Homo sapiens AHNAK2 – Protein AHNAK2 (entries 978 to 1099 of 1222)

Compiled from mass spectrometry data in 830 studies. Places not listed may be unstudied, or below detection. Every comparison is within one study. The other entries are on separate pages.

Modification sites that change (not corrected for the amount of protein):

- S365 phosphorylation (Q8IVF2): okadaic acid vs untreated [human retinal pigment epithelial cells]: 2-fold higher (n=3)
- S3656 phosphorylation (Q8IVF2): 10% serum (10 min) vs untreated [human BT-474 cells]: 10-fold higher (n=4)
- S3656 phosphorylation (Q8IVF2): 10% serum (10 min) vs untreated [human cardiac myocytes (HCM) in culture]: 1.5-fold lower (n=4)
- S3656 phosphorylation (Q8IVF2): 10% serum (10 min) vs untreated [human MIA PaCa-2 cells]: 2.2-fold lower (n=4)
- S3656 phosphorylation (Q8IVF2): 10% serum (10 min) vs untreated [human ML-1 cells]: 5.8-fold lower (n=4)
- S3660 phosphorylation (Q8IVF2): 10% serum (10 min) vs untreated [human cardiac myocytes (HCM) in culture]: 2-fold lower (n=4)
- S3782 phosphorylation (Q8IVF2): 10% serum (10 min) vs untreated [human ML-1 cells]: 4.1-fold higher (n=4)
- S3782 phosphorylation (Q8IVF2): okadaic acid vs untreated [human retinal pigment epithelial cells]: 5-fold higher (n=3)
- S3790 phosphorylation (Q8IVF2): 10% serum (10 min) vs untreated [human cardiac myocytes (HCM) in culture]: 2.9-fold lower (n=4)
- S38 phosphorylation (Q8IVF2): 10% serum (10 min) vs untreated [human MIA PaCa-2 cells]: 4.3-fold lower (n=4)
- S3838 phosphorylation (Q8IVF2): 10% serum (10 min) vs untreated [human HaCaT cells]: 2.8-fold higher (n=4)
- S3955 phosphorylation (Q8IVF2): 10% serum (10 min) vs untreated [human cardiac myocytes (HCM) in culture]: 2.9-fold lower (n=4)
- S3986 phosphorylation (Q8IVF2): HBSS starvation (1 h) vs fed DMEM [human A549 cells]: 3.8-fold higher (n=6)
- S3986 phosphorylation (Q8IVF2): 10% serum (10 min) vs untreated [human MIA PaCa-2 cells]: 3.2-fold lower (n=4)
- S4003 phosphorylation (Q8IVF2): 10% serum (10 min) vs untreated [human HaCaT cells]: 2.7-fold higher (n=4)
- S4022 phosphorylation (Q8IVF2): okadaic acid vs untreated [human retinal pigment epithelial cells]: 1.4-fold higher (n=3)
- S4046 phosphorylation (Q8IVF2): HBSS starvation (1 h) vs fed DMEM [human A549 cells]: 3.1-fold higher (n=6)
- S4046 phosphorylation (Q8IVF2): okadaic acid vs untreated [human retinal pigment epithelial cells]: 1.7-fold higher (n=3)
- S4120 phosphorylation (Q8IVF2): 10% serum (10 min) vs untreated [human cardiac myocytes (HCM) in culture]: 2.9-fold lower (n=4)
- S4151 phosphorylation (Q8IVF2): HBSS starvation (1 h) vs fed DMEM [human A549 cells]: 4.1-fold higher (n=6)
- S4151 phosphorylation (Q8IVF2): 10% serum (10 min) vs untreated [human cardiac myocytes (HCM) in culture]: 2-fold lower (n=4)
- S4151 phosphorylation (Q8IVF2): 10% serum (10 min) vs untreated [human MIA PaCa-2 cells]: 2.2-fold lower (n=4)
- S4151 phosphorylation (Q8IVF2): 10% serum (10 min) vs untreated [human ML-1 cells]: 5.6-fold lower (n=4)
- S4151 phosphorylation (Q8IVF2): vvDD-IL2 vaccinia virus infection vs mock [human PANC-1 pancreatic carcinoma cells]: 1.4-fold lower (n=4)
- S4155 phosphorylation (Q8IVF2): 10% serum (10 min) vs untreated [human cardiac myocytes (HCM) in culture]: 20-fold lower (n=4)
- S4168 phosphorylation (Q8IVF2): okadaic acid vs untreated [human retinal pigment epithelial cells]: 3.5-fold higher (n=3)
- S4185 phosphorylation (Q8IVF2): 10% serum (10 min) vs untreated [human HaCaT cells]: 63-fold higher (n=4)
- S4185 phosphorylation (Q8IVF2): vvDD-IL2 vaccinia virus infection vs mock [human PANC-1 pancreatic carcinoma cells]: 1.9-fold higher (n=4)
- S4185 phosphorylation (Q8IVF2): USP7 inhibitor (2 h) vs untreated [human retinal pigment epithelial cells]: 1.9-fold higher (n=3)
- S4185 phosphorylation (Q8IVF2): USP7 inhibitor (4 h) vs untreated [human retinal pigment epithelial cells]: 2.4-fold higher (n=2)
- S4185 phosphorylation (Q8IVF2): okadaic acid vs untreated [human retinal pigment epithelial cells]: 2.5-fold higher (n=3)
- S4185 phosphorylation (Q8IVF2): SCF (8 min) vs untreated [human skin-derived mast cells cultured from skin]: quantified only in SCF 8 min (n=3)
- S4285 phosphorylation (Q8IVF2): 10% serum (10 min) vs untreated [human cardiac myocytes (HCM) in culture]: 2.9-fold lower (n=4)
- S4333 phosphorylation (Q8IVF2): 10% serum (10 min) vs untreated [human HaCaT cells]: 2.8-fold higher (n=4)
- S4419 phosphorylation (Q8IVF2): 10% serum (10 min) vs untreated [human DLD-1 cells]: 81-fold higher (n=4)
- S4419 phosphorylation (Q8IVF2): MRTX1257 (24 h) vs DMSO [human NCI-H358 lung cancer cells]: 2.1-fold lower (n=4)
- S4419 phosphorylation (Q8IVF2): MRTX1257 (72 h) vs DMSO [human NCI-H358 lung cancer cells]: 1.6-fold lower (n=4)
- S4419 phosphorylation (Q8IVF2): 10% serum (10 min) vs untreated [human HaCaT cells]: 13-fold higher (n=4)
- S4419 phosphorylation (Q8IVF2): 10% serum (10 min) vs untreated [human ML-1 cells]: 2.7-fold higher (n=4)
- S4419 phosphorylation (Q8IVF2): USP7 inhibitor (2 h) vs untreated [human retinal pigment epithelial cells]: 1.7-fold higher (n=3)
- S4419 phosphorylation (Q8IVF2): USP7 inhibitor (4 h) vs untreated [human retinal pigment epithelial cells]: 2.1-fold higher (n=2)
- S4419 phosphorylation (Q8IVF2): SCF (30 min) vs untreated [human skin-derived mast cells cultured from skin]: 85-fold higher (n=3)
- S4419 phosphorylation (Q8IVF2): SCF (8 min) vs untreated [human skin-derived mast cells cultured from skin]: quantified only in SCF 8 min (n=3)
- S4419 phosphorylation (Q8IVF2): SCF (30 min) vs untreated [human skin-derived mast cells cultured from foreskin tissue]: 85-fold higher (n=3)
- S4419 phosphorylation (Q8IVF2): MRTX1257 (72 h) vs DMSO [human SW837 colorectal cancer cells]: 1.5-fold higher (n=4)
- S4425 phosphorylation (Q8IVF2): 10% serum (10 min) vs untreated [human HaCaT cells]: 150-fold lower (n=4)
- S4450 phosphorylation (Q8IVF2): 10% serum (10 min) vs untreated [human cardiac myocytes (HCM) in culture]: 2.9-fold lower (n=4)
- S447 phosphorylation (Q8IVF2): HBSS starvation (1 h) vs fed DMEM [human A549 cells]: 5.3-fold higher (n=6)
- S447 phosphorylation (Q8IVF2): 10% serum (10 min) vs untreated [human MIA PaCa-2 cells]: 7.3-fold lower (n=4)
- S447 phosphorylation (Q8IVF2): vvDD-IL2 vaccinia virus infection vs mock [human PANC-1 pancreatic carcinoma cells]: 1.8-fold lower (n=4)
- S447 phosphorylation (Q8IVF2): USP7 inhibitor (4 h) vs untreated [human retinal pigment epithelial cells]: 1.4-fold higher (n=2)
- S447 phosphorylation (Q8IVF2): okadaic acid vs untreated [human retinal pigment epithelial cells]: 1.4-fold higher (n=3)
- S4472 phosphorylation (Q8IVF2): HBSS starvation (1 h) vs fed DMEM [human A549 cells]: 3.1-fold higher (n=6)
- S4472 phosphorylation (Q8IVF2): 10% serum (10 min) vs untreated [human DLD-1 cells]: 6.7-fold lower (n=4)
- S4472 phosphorylation (Q8IVF2): 10% serum (10 min) vs untreated [human HaCaT cells]: 1.6-fold lower (n=4)
- S4472 phosphorylation (Q8IVF2): 10% serum (10 min) vs untreated [human ML-1 cells]: 3.2-fold lower (n=4)
- S4472 phosphorylation (Q8IVF2): vvDD-IL2 vaccinia virus infection vs mock [human PANC-1 pancreatic carcinoma cells]: 1.9-fold lower (n=4)
- S4477 phosphorylation (Q8IVF2): 10% serum (10 min) vs untreated [human ML-1 cells]: 1.7-fold lower (n=4)
- S4477 phosphorylation (Q8IVF2): DYRK1B-SFB overexpression (doxycycline, 36 h) vs DYRK1B control line [human RPE1 epithelial cells]: 1.5-fold lower (n=2)
- S4477 phosphorylation (Q8IVF2): DYRK1A(WT)-SFB overexpression vs parental [human RPE-1 retinal pigment epithelial cells]: 1.4-fold lower (n=4)
- S4477 phosphorylation (Q8IVF2): kinase-dead DYRK1A(K188R)-SFB vs wild-type DYRK1A-SFB overexpression [human RPE-1 retinal pigment epithelial cells]: 1.6-fold higher (n=4)
- S4477 phosphorylation (Q8IVF2): SCF (8 min) vs untreated [human skin-derived mast cells cultured from skin]: 2.9-fold higher (n=3)
- S4477 phosphorylation (Q8IVF2): SCF (30 min) vs untreated [human skin-derived mast cells cultured from skin]: 4.7-fold higher (n=3)
- S4477 phosphorylation (Q8IVF2): SCF (8 min) vs untreated [human skin-derived mast cells cultured from foreskin tissue]: 2.9-fold higher (n=3)
- S4477 phosphorylation (Q8IVF2): SCF (30 min) vs untreated [human skin-derived mast cells cultured from foreskin tissue]: 4.7-fold higher (n=3)
- S4477 phosphorylation (Q8IVF2): LB-100 (4 µM, 12 h) vs untreated [human SW-480 colorectal adenocarcinoma cells]: 1.9-fold higher (n=4)
- S4481 phosphorylation (Q8IVF2): 10% serum (10 min) vs untreated [human ML-1 cells]: 14-fold lower (n=4)
- S4517 phosphorylation (Q8IVF2): 10% serum (10 min) vs untreated [human cardiac myocytes (HCM) in culture]: 2.1-fold lower (n=4)
- S457 phosphorylation (Q8IVF2): okadaic acid vs untreated [human retinal pigment epithelial cells]: 3.2-fold higher (n=3)
- S4593 phosphorylation (Q8IVF2): okadaic acid vs untreated [human retinal pigment epithelial cells]: 3.6-fold higher (n=3)
- S4615 phosphorylation (Q8IVF2): okadaic acid vs untreated [human retinal pigment epithelial cells]: 5.8-fold higher (n=3)
- S4634 phosphorylation (Q8IVF2): 10% serum (10 min) vs untreated [human cardiac myocytes (HCM) in culture]: 1.6-fold higher (n=4)
- S4634 phosphorylation (Q8IVF2): 10% serum (10 min) vs untreated [human ML-1 cells]: 6.3-fold higher (n=4)
- S4642 phosphorylation (Q8IVF2): 10% serum (10 min) vs untreated [human ML-1 cells]: 8.3-fold lower (n=4)
- S4642 phosphorylation (Q8IVF2): DYRK1A(WT)-SFB overexpression vs parental [human RPE-1 retinal pigment epithelial cells]: 1.6-fold lower (n=4)
- S4642 phosphorylation (Q8IVF2): kinase-dead DYRK1A(K188R)-SFB vs wild-type DYRK1A-SFB overexpression [human RPE-1 retinal pigment epithelial cells]: 1.7-fold higher (n=4)
- S466 phosphorylation (Q8IVF2): HBSS starvation (1 h) vs fed DMEM [human A549 cells]: 3.1-fold higher (n=6)
- S466 phosphorylation (Q8IVF2): USP7 inhibitor (4 h) vs untreated [human retinal pigment epithelial cells]: 1.3-fold higher (n=2)
- S466 phosphorylation (Q8IVF2): okadaic acid vs untreated [human retinal pigment epithelial cells]: 1.4-fold higher (n=3)
- S4710 phosphorylation (Q8IVF2): USP7 inhibitor (4 h) vs untreated [human retinal pigment epithelial cells]: 2.1-fold higher (n=2)
- S4710 phosphorylation (Q8IVF2): okadaic acid vs untreated [human retinal pigment epithelial cells]: 1.7-fold higher (n=3)
- S4710 phosphorylation (Q8IVF2): kinase-dead DYRK1A(K188R)-SFB vs wild-type DYRK1A-SFB overexpression [human RPE-1 retinal pigment epithelial cells]: 1.4-fold higher (n=4)
- S4713 phosphorylation (Q8IVF2): vvDD-IL2 vaccinia virus infection vs mock [human PANC-1 pancreatic carcinoma cells]: 1.4-fold higher (n=4)
- S4713 phosphorylation (Q8IVF2): DYRK1A(WT)-SFB overexpression vs parental [human RPE-1 retinal pigment epithelial cells]: 2.2-fold lower (n=4)
- S4713 phosphorylation (Q8IVF2): kinase-dead DYRK1A(K188R)-SFB vs wild-type DYRK1A-SFB overexpression [human RPE-1 retinal pigment epithelial cells]: 2.4-fold higher (n=4)
- S4785 phosphorylation (Q8IVF2): 10% serum (10 min) vs untreated [human HaCaT cells]: 4.8-fold higher (n=4)
- S4785 phosphorylation (Q8IVF2): vvDD-IL2 vaccinia virus infection vs mock [human PANC-1 pancreatic carcinoma cells]: 1.6-fold higher (n=4)
- S4785 phosphorylation (Q8IVF2): MRTX1257 (72 h) vs DMSO [human SW837 colorectal cancer cells]: 1.3-fold higher (n=4)
- S4894 phosphorylation (Q8IVF2): SCF (8 min) vs untreated [human skin-derived mast cells cultured from skin]: quantified only in SCF 8 min (n=3)
- S4894 phosphorylation (Q8IVF2): SCF (30 min) vs untreated [human skin-derived mast cells cultured from skin]: quantified only in SCF 30 min (n=3)
- S4894 phosphorylation (Q8IVF2): SCF (8 min) vs untreated [human skin-derived mast cells cultured from foreskin tissue]: quantified only in SCF 8 min (n=3)
- S4894 phosphorylation (Q8IVF2): SCF (30 min) vs untreated [human skin-derived mast cells cultured from foreskin tissue]: quantified only in SCF 30 min (n=3)
- S4897 phosphorylation (Q8IVF2): 10% serum (10 min) vs untreated [human BT-474 cells]: 11-fold lower (n=4)
- S4897 phosphorylation (Q8IVF2): 10% serum (10 min) vs untreated [human DLD-1 cells]: 8.3-fold higher (n=4)
- S4897 phosphorylation (Q8IVF2): 10% serum (10 min) vs untreated [human HaCaT cells]: 6.6-fold higher (n=4)
- S4897 phosphorylation (Q8IVF2): 10% serum (10 min) vs untreated [human MIA PaCa-2 cells]: 2-fold higher (n=4)
- S4897 phosphorylation (Q8IVF2): 10% serum (10 min) vs untreated [human ML-1 cells]: 5.2-fold higher (n=4)
- S4897 phosphorylation (Q8IVF2): SCF (8 min) vs untreated [human skin-derived mast cells cultured from skin]: quantified only in SCF 8 min (n=3)
- S4897 phosphorylation (Q8IVF2): SCF (30 min) vs untreated [human skin-derived mast cells cultured from skin]: quantified only in SCF 30 min (n=3)
- S4897 phosphorylation (Q8IVF2): SCF (8 min) vs untreated [human skin-derived mast cells cultured from foreskin tissue]: quantified only in SCF 8 min (n=3)
- S4897 phosphorylation (Q8IVF2): SCF (30 min) vs untreated [human skin-derived mast cells cultured from foreskin tissue]: quantified only in SCF 30 min (n=3)
- S4951 phosphorylation (Q8IVF2): vvDD-IL2 vaccinia virus infection vs mock [human PANC-1 pancreatic carcinoma cells]: 1.6-fold higher (n=4)
- S4962 phosphorylation (Q8IVF2): vvDD-IL2 vaccinia virus infection vs mock [human PANC-1 pancreatic carcinoma cells]: 2.3-fold higher (n=4)
- S4962 and/or S4966 phosphorylation (Q8IVF2): 10% serum (10 min) vs untreated [human cardiac myocytes (HCM) in culture]: 1.5-fold lower (n=4)
- S4962 and/or S4966 phosphorylation (Q8IVF2): 10% serum (10 min) vs untreated [human ML-1 cells]: 1.7-fold lower (n=4)
- S4966 phosphorylation (Q8IVF2): vvDD-IL2 vaccinia virus infection vs mock [human PANC-1 pancreatic carcinoma cells]: 1.3-fold lower (n=4)
- S497 phosphorylation (Q8IVF2): vvDD-IL2 vaccinia virus infection vs mock [human PANC-1 pancreatic carcinoma cells]: 2.1-fold lower (n=4)
- S497 phosphorylation (Q8IVF2): USP7 inhibitor (4 h) vs untreated [human retinal pigment epithelial cells]: 2.8-fold higher (n=2)
- S497 phosphorylation (Q8IVF2): okadaic acid vs untreated [human retinal pigment epithelial cells]: 2.8-fold higher (n=3)
- S497 phosphorylation (Q8IVF2): 2 µM rosiglitazone vs solvent control [differentiated human SGBS adipocytes at day 12]: quantified only in solvent (n=4)
- S497 phosphorylation (Q8IVF2): differentiated adipocytes (solvent) vs preadipocytes [differentiated human SGBS adipocytes at day 12 vs human SGBS preadipocytes]: quantified only in solvent (n=4)
- S5036 phosphorylation (Q8IVF2): 24 h after ionizing irradiation vs not irradiated, scrambled shRNA [human ACHN kidney cancer cells with scrambled shRNA]: 2.4-fold higher (n=4)
- S509 phosphorylation (Q8IVF2): okadaic acid vs untreated [human retinal pigment epithelial cells]: 1.6-fold higher (n=3)
- S5175 phosphorylation (Q8IVF2): 10% serum (10 min) vs untreated [human MIA PaCa-2 cells]: 7.2-fold lower (n=4)
- S5175 phosphorylation (Q8IVF2): vvDD-IL2 vaccinia virus infection vs mock [human PANC-1 pancreatic carcinoma cells]: 1.9-fold higher (n=4)
- S5175 phosphorylation (Q8IVF2): USP7 inhibitor (2 h) vs untreated [human retinal pigment epithelial cells]: 1.9-fold higher (n=3)
- S5175 phosphorylation (Q8IVF2): USP7 inhibitor (4 h) vs untreated [human retinal pigment epithelial cells]: 1.9-fold higher (n=2)
- S5175 phosphorylation (Q8IVF2): okadaic acid vs untreated [human retinal pigment epithelial cells]: 2.3-fold higher (n=3)
- S5175 phosphorylation (Q8IVF2): DYRK1B-SFB overexpression (doxycycline, 36 h) vs DYRK1B control line [human RPE1 epithelial cells]: 1.9-fold lower (n=2)
- S5175 phosphorylation (Q8IVF2): differentiated adipocytes (solvent) vs preadipocytes [differentiated human SGBS adipocytes at day 12 vs human SGBS preadipocytes]: 3.3-fold lower (n=4)
- S5395 phosphorylation (Q8IVF2): DYRK1A(WT)-SFB overexpression vs parental [human RPE-1 retinal pigment epithelial cells]: 2.3-fold higher (n=4)
- S5395 phosphorylation (Q8IVF2): kinase-dead DYRK1A(K188R)-SFB vs wild-type DYRK1A-SFB overexpression [human RPE-1 retinal pigment epithelial cells]: 1.5-fold lower (n=4)